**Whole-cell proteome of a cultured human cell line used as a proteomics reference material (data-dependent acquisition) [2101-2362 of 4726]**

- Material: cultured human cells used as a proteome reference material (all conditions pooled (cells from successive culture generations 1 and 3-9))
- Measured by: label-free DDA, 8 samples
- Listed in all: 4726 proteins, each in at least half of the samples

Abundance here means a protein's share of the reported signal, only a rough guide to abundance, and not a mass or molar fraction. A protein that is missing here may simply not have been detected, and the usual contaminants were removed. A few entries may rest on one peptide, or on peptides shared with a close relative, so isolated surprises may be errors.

| rank | gene | name | abundance (ppm) | found in |
| --- | --- | --- | --- | --- |
| 2101 | MCFD2 | Multiple coagulation factor deficiency protein 2 | 24 | 7/8 |
| 2102 | QTRT1 | Queuine tRNA-ribosyltransferase catalytic subunit 1 | 24 | 8/8 |
| 2103 | VPS4B | Vacuolar protein sorting-associated protein 4B | 24 | 8/8 |
| 2104 | PFAS | Phosphoribosylformylglycinamidine synthase | 24 | 8/8 |
| 2105 | COPS3 | COP9 signalosome complex subunit 3 | 24 | 8/8 |
| 2106 | ESYT2 | Extended synaptotagmin-2 | 24 | 8/8 |
| 2107 | IDE | Insulin-degrading enzyme | 24 | 8/8 |
| 2108 | CEACAM1 | Cell adhesion molecule CEACAM1 | 24 | 8/8 |
| 2109 | TXLNA | Alpha-taxilin | 24 | 8/8 |
| 2110 | RNF40 | E3 ubiquitin-protein ligase BRE1B | 24 | 8/8 |
| 2111 | RAB3B | Ras-related protein Rab-3B | 24 | 7/8 |
| 2112 | MSH6 | DNA mismatch repair protein Msh6 | 24 | 8/8 |
| 2113 | TBL2 | Transducin beta-like protein 2 | 24 | 8/8 |
| 2114 | UBE2C | Ubiquitin-conjugating enzyme E2 C | 24 | 8/8 |
| 2115 | STX12 | Syntaxin-12 | 24 | 8/8 |
| 2116 | TMEM192 | Transmembrane protein 192 | 24 | 8/8 |
| 2117 | TXNDC9 | Thioredoxin domain-containing protein 9 | 24 | 8/8 |
| 2118 | ZPR1 | Zinc finger protein ZPR1 | 24 | 8/8 |
| 2119 | NOSIP | Nitric oxide synthase-interacting protein | 24 | 8/8 |
| 2120 | MRPS9 | Small ribosomal subunit protein uS9m | 24 | 8/8 |
| 2121 | SUPT4H1 | Transcription elongation factor SPT4 | 24 | 8/8 |
| 2122 | POLR1C | DNA-directed RNA polymerases I and III subunit RPAC1 | 24 | 8/8 |
| 2123 | RBM17 | Splicing factor 45 | 24 | 8/8 |
| 2124 | ATXN10 | Ataxin-10 | 24 | 8/8 |
| 2125 | RPL26L1 | Ribosomal protein uL24-like | 24 | 8/8 |
| 2126 | ECPAS | Proteasome adapter and scaffold protein ECM29 | 23 | 8/8 |
| 2127 | MAOB | Amine oxidase [flavin-containing] B | 23 | 8/8 |
| 2128 | PGM3 | Phosphoacetylglucosamine mutase | 23 | 8/8 |
| 2129 | OGFR | Opioid growth factor receptor | 23 | 8/8 |
| 2130 | CIAO1 | Probable cytosolic iron-sulfur protein assembly protein CIAO1 | 23 | 8/8 |
| 2131 | DYNLT1 | Dynein light chain Tctex-type 1 | 23 | 7/8 |
| 2132 | CCAR1 | Cell division cycle and apoptosis regulator protein 1 | 23 | 8/8 |
| 2133 | SMN1 | Survival motor neuron protein | 23 | 6/8 |
| 2134 | SEC63 | Translocation protein SEC63 homolog | 23 | 8/8 |
| 2135 | CFAP20 | Cilia- and flagella-associated protein 20 | 23 | 8/8 |
| 2136 | NELFA | Negative elongation factor A | 23 | 8/8 |
| 2137 | ACIN1 | Apoptotic chromatin condensation inducer in the nucleus | 23 | 8/8 |
| 2138 | NSUN2 | RNA cytosine C(5)-methyltransferase NSUN2 | 23 | 8/8 |
| 2139 | RMDN1 | Regulator of microtubule dynamics protein 1 | 23 | 8/8 |
| 2140 | FAF2 | FAS-associated factor 2 | 23 | 8/8 |
| 2141 | NES | Nestin | 23 | 8/8 |
| 2142 | MRPL50 | Large ribosomal subunit protein mL50 | 23 | 6/8 |
| 2143 | AACS | Acetoacetyl-CoA synthetase | 23 | 8/8 |
| 2144 | VPS37B | Vacuolar protein sorting-associated protein 37B | 23 | 8/8 |
| 2145 | ACBD5 | Acyl-CoA-binding domain-containing protein 5 | 23 | 8/8 |
| 2146 | PVR | Poliovirus receptor | 23 | 8/8 |
| 2147 | ABCG2 | Broad substrate specificity ATP-binding cassette transporter ABCG2 | 23 | 8/8 |
| 2148 | ADH1C/ADH1B | Alcohol dehydrogenase 1C | 23 | 8/8 |
| 2149 | CTBP2 | C-terminal-binding protein 2 | 23 | 8/8 |
| 2150 | DDX24 | ATP-dependent RNA helicase DDX24 | 23 | 8/8 |
| 2151 | ETHE1 | Persulfide dioxygenase ETHE1, mitochondrial | 23 | 8/8 |
| 2152 | ARMT1 | Damage-control phosphatase ARMT1 | 23 | 8/8 |
| 2153 | NUDT16 | U8 snoRNA-decapping enzyme | 23 | 4/8 |
| 2154 | NUMB | Protein numb homolog | 23 | 8/8 |
| 2155 | ADSL | Adenylosuccinate lyase | 23 | 8/8 |
| 2156 | PAIP1 | Polyadenylate-binding protein-interacting protein 1 | 22 | 8/8 |
| 2157 | KRR1 | KRR1 small subunit processome component homolog | 22 | 8/8 |
| 2158 | DNAJC19 | Mitochondrial import inner membrane translocase subunit TIM14 | 22 | 8/8 |
| 2159 | MMAB | Corrinoid adenosyltransferase MMAB | 22 | 8/8 |
| 2160 | DCXR | L-xylulose reductase | 22 | 8/8 |
| 2161 | UFC1 | Ubiquitin-fold modifier-conjugating enzyme 1 | 22 | 8/8 |
| 2162 | TMX3 | Protein disulfide-isomerase TMX3 | 22 | 8/8 |
| 2163 | PELP1 | Proline-, glutamic acid- and leucine-rich protein 1 | 22 | 8/8 |
| 2164 | CEACAM5 | Cell adhesion molecule CEACAM5 | 22 | 8/8 |
| 2165 | PFN3 | Profilin-3 | 22 | 7/8 |
| 2166 | TM9SF2 | Transmembrane 9 superfamily member 2 | 22 | 8/8 |
| 2167 | SMC2 | Structural maintenance of chromosomes protein 2 | 22 | 8/8 |
| 2168 | PPP1R11 | E3 ubiquitin-protein ligase PPP1R11 | 22 | 7/8 |
| 2169 | VIL1 | Villin-1 | 22 | 8/8 |
| 2170 | DMAC1 | Distal membrane-arm assembly complex protein 1 | 22 | 7/8 |
| 2171 | XPNPEP1 | Xaa-Pro aminopeptidase 1 | 22 | 8/8 |
| 2172 | PPP6R3 | Serine/threonine-protein phosphatase 6 regulatory subunit 3 | 22 | 8/8 |
| 2173 | SLC16A1 | Monocarboxylate transporter 1 | 22 | 8/8 |
| 2174 | OVCA2 | Esterase OVCA2 | 22 | 8/8 |
| 2175 | PSMG4 | Proteasome assembly chaperone 4 | 22 | 8/8 |
| 2176 | SUMF2 | Inactive C-alpha-formylglycine-generating enzyme 2 | 22 | 8/8 |
| 2177 | IL18 | Interleukin-18 | 22 | 8/8 |
| 2178 | METAP1 | Methionine aminopeptidase 1 | 22 | 8/8 |
| 2179 | ERG28 | Ergosterol biosynthetic protein 28 homolog | 22 | 8/8 |
| 2180 | THOC3 | THO complex subunit 3 | 22 | 8/8 |
| 2181 | MRPS2 | Small ribosomal subunit protein uS2m | 22 | 8/8 |
| 2182 | CD2BP2 | CD2 antigen cytoplasmic tail-binding protein 2 | 22 | 8/8 |
| 2183 | IK | Protein Red | 22 | 8/8 |
| 2184 | DERL2 | Derlin-2 | 22 | 8/8 |
| 2185 | AP3B1 | AP-3 complex subunit beta-1 | 22 | 8/8 |
| 2186 | TJP1 | Tight junction protein 1 | 22 | 8/8 |
| 2187 | CDK9 | Cyclin-dependent kinase 9 | 22 | 8/8 |
| 2188 | IMP3 | U3 small nucleolar ribonucleoprotein protein IMP3 | 22 | 7/8 |
| 2189 | NUCB2 | Nucleobindin-2 | 22 | 8/8 |
| 2190 | TUBAL3 | Tubulin alpha chain-like 3 | 21 | 8/8 |
| 2191 | TBCD | Tubulin-specific chaperone D | 21 | 8/8 |
| 2192 | MYCBP | c-Myc-binding protein | 21 | 8/8 |
| 2193 | NDUFS6 | NADH dehydrogenase [ubiquinone] iron-sulfur protein 6, mitochondrial | 21 | 8/8 |
| 2194 | RBM10 | RNA-binding protein 10 | 21 | 8/8 |
| 2195 | NDUFS4 | NADH dehydrogenase [ubiquinone] iron-sulfur protein 4, mitochondrial | 21 | 8/8 |
| 2196 | UBA5 | Ubiquitin-like modifier-activating enzyme 5 | 21 | 8/8 |
| 2197 | PTTG1IP | Pituitary tumor-transforming gene 1 protein-interacting protein | 21 | 8/8 |
| 2198 | PURA | Transcriptional activator protein Pur-alpha | 21 | 8/8 |
| 2199 | PRKACA | cAMP-dependent protein kinase catalytic subunit alpha | 21 | 8/8 |
| 2200 | SHC1 | SHC-transforming protein 1 | 21 | 8/8 |
| 2201 | NUP155 | Nuclear pore complex protein Nup155 | 21 | 8/8 |
| 2202 | CD276 | CD276 antigen | 21 | 8/8 |
| 2203 | USP9X | Ubiquitin carboxyl-terminal hydrolase 9X | 21 | 8/8 |
| 2204 | EPB41L2 | Band 4.1-like protein 2 | 21 | 8/8 |
| 2205 | RETSAT | All-trans-retinol 13,14-reductase | 21 | 8/8 |
| 2206 | DIAPH1 | Protein diaphanous homolog 1 | 21 | 8/8 |
| 2207 | AASDHPPT | L-aminoadipate-semialdehyde dehydrogenase-phosphopantetheinyl transferase | 21 | 8/8 |
| 2208 | PDXDC1 | Pyridoxal-dependent decarboxylase domain-containing protein 1 | 21 | 8/8 |
| 2209 | MRPS35 | Small ribosomal subunit protein mS35 | 21 | 8/8 |
| 2210 | FADD | FAS-associated death domain protein | 21 | 8/8 |
| 2211 | MRPS11 | Small ribosomal subunit protein uS11m | 21 | 7/8 |
| 2212 | HSPA14 | Heat shock 70 kDa protein 14 | 21 | 8/8 |
| 2213 | PML | Protein PML | 21 | 8/8 |
| 2214 | OXSR1 | Serine/threonine-protein kinase OSR1 | 21 | 8/8 |
| 2215 | QNG1 | Queuosine 5'-phosphate N-glycosylase/hydrolase | 21 | 8/8 |
| 2216 | RNF7 | RING-box protein 2 | 21 | 8/8 |
| 2217 | MRPS26 | Small ribosomal subunit protein mS26 | 21 | 8/8 |
| 2218 | TSR1 | Pre-rRNA-processing protein TSR1 homolog | 21 | 8/8 |
| 2219 | TP53RK | EKC/KEOPS complex subunit TP53RK | 21 | 8/8 |
| 2220 | CYFIP1 | Cytoplasmic FMR1-interacting protein 1 | 21 | 8/8 |
| 2221 | NOL11 | Nucleolar protein 11 | 21 | 8/8 |
| 2222 | EIF4EBP1 | Eukaryotic translation initiation factor 4E-binding protein 1 | 21 | 6/8 |
| 2223 | NMI | N-myc-interactor | 21 | 8/8 |
| 2224 | RAB8B | Ras-related protein Rab-8B | 21 | 8/8 |
| 2225 | FADS2 | Acyl-CoA 6-desaturase | 21 | 8/8 |
| 2226 | PPP3CA/PPP3CB | Protein phosphatase 3 catalytic subunit alpha | 21 | 8/8 |
| 2227 | DCTN1 | Dynactin subunit 1 | 20 | 8/8 |
| 2228 | INTS7 | Integrator complex subunit 7 | 20 | 8/8 |
| 2229 | BCAS2 | Pre-mRNA-splicing factor SPF27 | 20 | 8/8 |
| 2230 | RDH10 | Retinol dehydrogenase 10 | 20 | 7/8 |
| 2231 | PPP4C | Serine/threonine-protein phosphatase 4 catalytic subunit | 20 | 8/8 |
| 2232 | UBE2Q1 | Ubiquitin-conjugating enzyme E2 Q1 | 20 | 8/8 |
| 2233 | CA2 | Carbonic anhydrase 2 | 20 | 8/8 |
| 2234 | NDUFA7 | NADH dehydrogenase [ubiquinone] 1 alpha subcomplex subunit 7 | 20 | 8/8 |
| 2235 | TXN2 | Thioredoxin, mitochondrial | 20 | 8/8 |
| 2236 | CARM1 | Histone-arginine methyltransferase CARM1 | 20 | 8/8 |
| 2237 | LYPLAL1 | Lysophospholipase-like protein 1 | 20 | 8/8 |
| 2238 | SPG7 | Mitochondrial inner membrane m-AAA protease component paraplegin | 20 | 8/8 |
| 2239 | TSPAN7 | Tetraspanin-7 | 20 | 7/8 |
| 2240 | PALLD | Palladin | 20 | 8/8 |
| 2241 | GNG2 | Guanine nucleotide-binding protein G(I)/G(S)/G(O) subunit gamma-2 | 20 | 4/8 |
| 2242 | ADD3 | Gamma-adducin | 20 | 8/8 |
| 2243 | CLCN7 | H(+)/Cl(-) exchange transporter 7 | 20 | 8/8 |
| 2244 | LCN2 | Neutrophil gelatinase-associated lipocalin | 20 | 8/8 |
| 2245 | RPAP3 | RNA polymerase II-associated protein 3 | 20 | 8/8 |
| 2246 | LPCAT1 | Lysophosphatidylcholine acyltransferase 1 | 20 | 8/8 |
| 2247 | DAB2 | Disabled homolog 2 | 20 | 8/8 |
| 2248 | DNAJC11 | DnaJ homolog subfamily C member 11 | 20 | 8/8 |
| 2249 | PBK | Lymphokine-activated killer T-cell-originated protein kinase | 20 | 8/8 |
| 2250 | HIC2 | Hypermethylated in cancer 2 protein | 20 | 8/8 |
| 2251 | SNAPIN | SNARE-associated protein Snapin | 20 | 8/8 |
| 2252 | RAB5A | Ras-related protein Rab-5A | 20 | 8/8 |
| 2253 | PPP2R2A | Serine/threonine-protein phosphatase 2A 55 kDa regulatory subunit B alpha isoform | 20 | 8/8 |
| 2254 | ERLIN1 | Erlin-1 | 20 | 8/8 |
| 2255 | MORF4L2 | Mortality factor 4-like protein 2 | 20 | 8/8 |
| 2256 | HSBP1 | Heat shock factor-binding protein 1 | 20 | 4/8 |
| 2257 | RRAS2 | Ras-related protein R-Ras2 | 20 | 8/8 |
| 2258 | RBBP6 | E3 ubiquitin-protein ligase RBBP6 | 20 | 8/8 |
| 2259 | TXNL4A | Thioredoxin-like protein 4A | 20 | 7/8 |
| 2260 | NUP54 | Nucleoporin p54 | 20 | 8/8 |
| 2261 | UTP14A | U3 small nucleolar RNA-associated protein 14 homolog A | 20 | 8/8 |
| 2262 | TPX2 | Targeting protein for Xklp2 | 20 | 8/8 |
| 2263 | CAP2 | Adenylyl cyclase-associated protein 2 | 20 | 8/8 |
| 2264 | AP2A2 | AP-2 complex subunit alpha-2 | 20 | 8/8 |
| 2265 | NT5C2 | Cytosolic purine 5'-nucleotidase | 20 | 8/8 |
| 2266 | VTI1B | Vesicle transport through interaction with t-SNAREs homolog 1B | 20 | 8/8 |
| 2267 | WASHC3 | WASH complex subunit 3 | 20 | 7/8 |
| 2268 | CLPX | ATP-dependent clpX-like chaperone, mitochondrial | 20 | 8/8 |
| 2269 | STUB1 | E3 ubiquitin-protein ligase CHIP | 20 | 8/8 |
| 2270 | PDE12 | 2',5'-phosphodiesterase 12 | 20 | 8/8 |
| 2271 | PPP2CB | Serine/threonine-protein phosphatase 2A catalytic subunit beta isoform | 20 | 7/8 |
| 2272 | YTHDF2 | YTH domain-containing family protein 2 | 20 | 8/8 |
| 2273 | ITPR3 | Inositol 1,4,5-trisphosphate-gated calcium channel ITPR3 | 20 | 8/8 |
| 2274 | TAF10 | Transcription initiation factor TFIID subunit 10 | 20 | 8/8 |
| 2275 | MRPS34 | Small ribosomal subunit protein mS34 | 20 | 8/8 |
| 2276 | IFI35 | Interferon-induced 35 kDa protein | 20 | 8/8 |
| 2277 | PIP4K2A | Phosphatidylinositol 5-phosphate 4-kinase type-2 alpha | 20 | 8/8 |
| 2278 | UBE2O | (E3-independent) E2 ubiquitin-conjugating enzyme | 20 | 8/8 |
| 2279 | RENBP | N-acylglucosamine 2-epimerase | 20 | 8/8 |
| 2280 | ADD1 | Alpha-adducin | 19 | 8/8 |
| 2281 | LUC7L | Putative RNA-binding protein Luc7-like 1 | 19 | 8/8 |
| 2282 | SFT2D2 | Vesicle transport protein SFT2B | 19 | 8/8 |
| 2283 | PRRC2C | Protein PRRC2C | 19 | 8/8 |
| 2284 | SDF2L1 | Stromal cell-derived factor 2-like protein 1 | 19 | 8/8 |
| 2285 | IVD | Isovaleryl-CoA dehydrogenase, mitochondrial | 19 | 8/8 |
| 2286 | TACO1 | Translational activator of cytochrome c oxidase 1 | 19 | 8/8 |
| 2287 | ACOT9 | Acyl-coenzyme A thioesterase 9, mitochondrial | 19 | 8/8 |
| 2288 | GLMP | Glycosylated lysosomal membrane protein | 19 | 8/8 |
| 2289 | NOVA2/NOVA1 | RNA-binding protein Nova-2 | 19 | 8/8 |
| 2290 | NDUFB8 | NADH dehydrogenase [ubiquinone] 1 beta subcomplex subunit 8, mitochondrial | 19 | 8/8 |
| 2291 | MMP24OS | Protein MMP24OS | 19 | 8/8 |
| 2292 | MSMO1 | Methylsterol monooxygenase 1 | 19 | 5/8 |
| 2293 | NOP14 | Nucleolar protein 14 | 19 | 8/8 |
| 2294 | NCKAP1 | Nck-associated protein 1 | 19 | 8/8 |
| 2295 | LAGE3 | EKC/KEOPS complex subunit LAGE3 | 19 | 7/8 |
| 2296 | EMC4 | ER membrane protein complex subunit 4 | 19 | 8/8 |
| 2297 | HMGCL | Hydroxymethylglutaryl-CoA lyase, mitochondrial | 19 | 8/8 |
| 2298 | MAGOH | Protein mago nashi homolog | 19 | 7/8 |
| 2299 | THOC1 | THO complex subunit 1 | 19 | 8/8 |
| 2300 | CMTM8 | CKLF-like MARVEL transmembrane domain-containing protein 8 | 19 | 5/8 |
| 2301 | FIP1L1 | Pre-mRNA 3'-end-processing factor FIP1 | 19 | 8/8 |
| 2302 | CGN | Cingulin | 19 | 8/8 |
| 2303 | TCOF1 | Treacle protein | 19 | 8/8 |
| 2304 | TNKS1BP1 | 182 kDa tankyrase-1-binding protein | 19 | 8/8 |
| 2305 | GLRX5 | Glutaredoxin-related protein 5, mitochondrial | 19 | 8/8 |
| 2306 | SNX8 | Sorting nexin-8 | 19 | 8/8 |
| 2307 | BCL2L13 | Bcl-2-like protein 13 | 19 | 8/8 |
| 2308 | SEC23IP | SEC23-interacting protein | 19 | 8/8 |
| 2309 | CTNNBL1 | Beta-catenin-like protein 1 | 19 | 8/8 |
| 2310 | PDRG1 | p53 and DNA damage-regulated protein 1 | 19 | 8/8 |
| 2311 | CASP8 | Caspase-8 | 19 | 8/8 |
| 2312 | NIPSNAP2 | Protein NipSnap homolog 2 | 19 | 8/8 |
| 2313 | PIGS | GPI-anchor transamidase component PIGS | 19 | 8/8 |
| 2314 | MICU2 | Calcium uptake protein 2, mitochondrial | 19 | 8/8 |
| 2315 | NSA2 | Ribosome biogenesis protein NSA2 homolog | 19 | 7/8 |
| 2316 | ABI1 | Abl interactor 1 | 19 | 8/8 |
| 2317 | SRPK2 | SRSF protein kinase 2 | 19 | 8/8 |
| 2318 | PPM1B | Protein phosphatase 1B | 19 | 8/8 |
| 2319 | NOP53 | Ribosome biogenesis protein NOP53 | 19 | 8/8 |
| 2320 | GSK3A | Glycogen synthase kinase-3 alpha | 18 | 8/8 |
| 2321 | ILK | Scaffold protein ILK | 18 | 8/8 |
| 2322 | FNBP1 | Formin-binding protein 1 | 18 | 8/8 |
| 2323 | BLOC1S1 | Biogenesis of lysosome-related organelles complex 1 subunit 1 | 18 | 8/8 |
| 2324 | DIMT1 | Dimethyladenosine transferase | 18 | 8/8 |
| 2325 | NLE1 | Notchless protein homolog 1 | 18 | 8/8 |
| 2326 | NUP98 | Nuclear pore complex protein Nup98-Nup96 | 18 | 8/8 |
| 2327 | SUGT1 | Protein SGT1 homolog | 18 | 8/8 |
| 2328 | PEX11B | Peroxisomal membrane protein 11B | 18 | 8/8 |
| 2329 | GALK2 | N-acetylgalactosamine kinase | 18 | 8/8 |
| 2330 | TBL3 | Transducin beta-like protein 3 | 18 | 8/8 |
| 2331 | RLIM | E3 ubiquitin-protein ligase RLIM | 18 | 4/8 |
| 2332 | PRMT3 | Protein arginine N-methyltransferase 3 | 18 | 8/8 |
| 2333 | MRE11 | Double-strand break repair protein MRE11 | 18 | 8/8 |
| 2334 | RABL6 | Rab-like protein 6 | 18 | 8/8 |
| 2335 | NDRG3 | Protein NDRG3 | 18 | 8/8 |
| 2336 | DDX42 | ATP-dependent RNA helicase DDX42 | 18 | 8/8 |
| 2337 | HSP90AB2P | Putative heat shock protein HSP 90-beta 2 | 18 | 7/8 |
| 2338 | MRPL22 | Large ribosomal subunit protein uL22m | 18 | 8/8 |
| 2339 | LZIC | Protein LZIC | 18 | 8/8 |
| 2340 | CHMP4C | Charged multivesicular body protein 4c | 18 | 8/8 |
| 2341 | MRPL9 | Large ribosomal subunit protein bL9m | 18 | 8/8 |
| 2342 | CPSF7 | Cleavage and polyadenylation specificity factor subunit 7 | 18 | 8/8 |
| 2343 | RTN3 | Reticulon-3 | 18 | 8/8 |
| 2344 | SHTN1 | Shootin-1 | 18 | 8/8 |
| 2345 | NDUFC2/NDUFC2-KCTD14 | NADH dehydrogenase [ubiquinone] 1 subunit C2 | 18 | 8/8 |
| 2346 | PSMB9 | Proteasome subunit beta type-9 | 18 | 8/8 |
| 2347 | WDFY1 | WD repeat and FYVE domain-containing protein 1 | 18 | 8/8 |
| 2348 | COASY | Bifunctional coenzyme A synthase | 18 | 8/8 |
| 2349 | ADPGK | ADP-dependent glucokinase | 18 | 7/8 |
| 2350 | GALNT2 | Polypeptide N-acetylgalactosaminyltransferase 2 | 18 | 8/8 |
| 2351 | LAS1L | Ribosomal biogenesis protein LAS1L | 18 | 8/8 |
| 2352 | ARHGEF1 | Rho guanine nucleotide exchange factor 1 | 18 | 8/8 |
| 2353 | SARS2 | Serine--tRNA ligase, mitochondrial | 18 | 8/8 |
| 2354 | MRPL18 | Large ribosomal subunit protein uL18m | 18 | 7/8 |
| 2355 | AKR7A2 | Aflatoxin B1 aldehyde reductase member 2 | 18 | 6/8 |
| 2356 | CHERP | Calcium homeostasis endoplasmic reticulum protein | 18 | 8/8 |
| 2357 | CNOT3 | CCR4-NOT transcription complex subunit 3 | 18 | 8/8 |
| 2358 | TKFC | Triokinase/FMN cyclase | 18 | 8/8 |
| 2359 | STK24 | Serine/threonine-protein kinase 24 | 18 | 8/8 |
| 2360 | ESF1 | ESF1 homolog | 17 | 8/8 |
| 2361 | ADGRE5 | Adhesion G protein-coupled receptor E5 | 17 | 8/8 |
| 2362 | CDH2 | Cadherin-2 | 17 | 8/8 |